**Mus musculus Slc39a14 Metal cation symporter ZIP14**

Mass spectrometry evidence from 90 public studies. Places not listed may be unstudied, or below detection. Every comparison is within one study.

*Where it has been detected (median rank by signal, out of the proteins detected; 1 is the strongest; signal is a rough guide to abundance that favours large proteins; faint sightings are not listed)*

primary hepatocytes | rank 940 of 4900 (2 studies, 880 to 1000)
tenocytes | rank 1900 of 6200 (1 study)
immortalized bone marrow-derived macrophages | rank 2100 of 5100 (1 study)
hepatocytes | rank 2500 of 7100 (2 studies, 1100 to 3900)
liver | rank 2400 of 5400 (45 studies, middle half 2100 to 3100)
quadriceps muscle | rank 1900 of 3100 (1 study)
liver-recruited macrophages | rank 2400 of 4600 (1 study)
jejunum | rank 3800 of 7600 (2 studies, 1700 to 5900)
pancreas | rank 3800 of 7400 (2 studies, 3100 to 4600)
intestine | rank 4000 of 7800 (2 studies, 3400 to 4600)
bone marrow-derived macrophages | rank 3700 of 6100 (1 study)
fibroblasts | rank 4400 of 7900 (1 study)
spinal cord | rank 4400 of 6900 (1 study)
embryonic fibroblasts | rank 4400 of 6800 (5 studies, 3200 to 5100)
cytotoxic T cells | rank 4200 of 6300 (2 studies, 4200 to 4300)
NIH-3T3 cells | rank 4600 of 6800 (1 study)
ML-1 cells | rank 4600 of 7000 (1 study)
B cells | rank 4900 of 7500 (1 study)
thoracic aorta | rank 5500 of 7900 (1 study)
kidney | rank 6900 of 11000 (1 study)
brain | rank 7400 of 11000 (1 study)

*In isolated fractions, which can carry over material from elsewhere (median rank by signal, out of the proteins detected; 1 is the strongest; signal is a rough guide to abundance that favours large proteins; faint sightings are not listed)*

embryonic fibroblasts, cell surface | rank 130 of 570 (1 study)
E0771 LM2 cells, plasma membrane | rank 480 of 3300 (1 study)
T-cell blasts, exosomes | rank 630 of 3500 (1 study)

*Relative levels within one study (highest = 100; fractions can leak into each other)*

liver 100, kidney 26, brain 23
fractions of 4T1 cells: motile vesicles 100, small extracellular vesicles 78, blebbisomes 46, 2800 g pellet 38, down to large extracellular vesicles 37

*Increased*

primary B cells from mouse lymph nodes; activated vs naive: quantified only in Activated control (n=3)
mouse C2C12 myoblast cells; Psme3 siRNA vs control luciferase siRNA: 1.9x (n=2)
primary CD4+ T cells from mice transduced with an empty vector; CD3/CD28 activation for 24 h vs non-stimulated, empty vector: 2.5x (n=4)
primary CD4+ T cells from mice transduced with an empty vector; CD3/CD28 activation for 48 h vs non-stimulated, empty vector: 5x (n=4)
CD8+ T cells from wild-type mice; CD3/CD28 stimulation for 48 h vs not stimulated, Foxk1 knockout: 2.3x (n=4)
mouse embryonic stem cells (E14TG2a) differentiated towards epiblast-like cells; 48 h of epiblast-like cell induction vs untreated: quantified only in 48 h (n=4)
mouse embryonic stem cells (E14TG2a) differentiated towards epiblast-like cells; 72 h of epiblast-like cell induction vs untreated: quantified only in 72 h (n=4)
immortalized adult-derived mouse microglial (IMG) cells; LPS (24 h) vs untreated, in wild type cells: 2.3x (n=3)
immortalized mouse macrophages with CRISPR MARCKS knockout; LPS (24 h) vs untreated, in MARCKS knockout cells: 4.1x (n=3)
kidney of adult male C57BL/6 mice; sepsis-associated acute kidney injury vs sepsis without kidney injury, both 24 h after LPS: 4.4x (n=6)
liver of C57BL/6N-background mice; Apc/Smad4 intestinal cancer cachexia vs wild-type littermates, females: 1.6x (n=2)
liver of C57BL/6N-background mice; Apc/Smad4 intestinal cancer cachexia vs wild-type littermates, males: 1.8x (n=2)
liver of BALB/c nude mice; SEKI melanoma xenograft cachexia vs tumour-free controls, females: 2.2x (n=2)
liver of BALB/c nude mice; SEKI melanoma xenograft cachexia vs tumour-free controls, males: 2.2x (n=2)
liver of male C57BL/6 mice; CCl4 vs olive oil control: 1.3x (n=3)
liver of mice; HPRT1 DsiRNA lipid nanoparticles vs no lipid nanoparticles, LDLR knockout: 1.7x (n=3)
liver of adult male CD2F1 mice; C26 tumour-bearing cachexia vs PBS control, both vehicle-treated: 3x (n=4)
matrix vesicles isolated from extracellular matrix of MC3T3-E1 mouse osteoblast cultures; day 21 vs day 7 of osteogenic differentiation: 4.1x (n=3)
neural retina of mice at postnatal day 18; rd10 (vehicle-treated) vs normal C57BL/6J: 1.6x (n=4)
primary hepatocytes isolated from liver of adult male C57BL/6NTac mice and 2D-cultured vs liver of adult male C57BL/6NTac mice; 24 h 2D culture of primary hepatocytes vs whole liver: 5.9x (n=8)
mouse RAW264.7 macrophage cell line; IFN-γ and LPS (24 h) vs untreated: 2.3x (n=3, technical repeats)

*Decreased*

mouse Ba/F3 pro-B cells expressing JAK2 V617F; Ybx1 shRNA knockdown vs non-targeting shRNA: 1.6x (n=4)
CD8 T cells sorted from lymph nodes of P14 TCR-transgenic mice after in vitro peptide stimulation; PD184352 (2 uM) vs no inhibitor, both GP33-stimulated for 24 h: 2.5x (n=3)
EpCAM+ colonic epithelial cells sorted from distal colon of C57BL/6 mice; C. rodentium-attached vs non-attached cells, CRM12 infection at 6 dpi: 1.3x (n=3)
Slc33a1 knockout KPK mouse lung cancer cells; Slc33a1 knockout with empty vector vs Slc33a1 cDNA add-back: 1.6x (n=3)
liver of male C57BL/6 mice; NPLC0393 vs no NPLC0393, both with CCl4: 1.3x (n=3)
cytoplasmic fraction of livers from 3-month-old C57BL/6 mice; hepatocyte-specific Atg7 knockout vs control: 5.6x
mouse MH22a hepatoma cells; tirapazamine-resistant subline (kept in 5 µM tirapazamine) vs parental line: 1.6x (n=3)
RAW264.7-Dox-Cas9 mouse macrophage cells with Cas9 induced by doxycycline; Psmb7 knockout vs ROSA control knockout, untreated: 1.5x (n=3)
RAW264.7-Dox-Cas9 mouse macrophage cells with Cas9 induced by doxycycline; Psmb7 knockout vs ROSA control knockout, both stimulated with LPS: 1.5x (n=3)

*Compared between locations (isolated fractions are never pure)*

extracellular vesicles from mouse 4T1 breast cancer cells; MoVes vs large EVs: 2.2x higher (n=3)
Mus musculus nuclear extract; kidney vs liver, ZT7: quantified only in Liver ZT7 (n=3)
Mus musculus nuclear extract; kidney vs liver, ZT10: quantified only in Liver ZT10 (n=3)
Mus musculus; liver vs brain: 4.3x higher (n=2)
Mus musculus nuclear extract; lung vs liver, ZT7: quantified only in Liver ZT7 (n=3)
Mus musculus nuclear extract; lung vs liver, ZT10: quantified only in Liver ZT10 (n=3)
Mus musculus T-cell blasts; TIS vs parental cell lysate: quantified only in CD4 TIS (n=3)
Mus musculus T-cell blasts; exosomes vs parental cell lysate: quantified only in CD8 exosomes (n=3)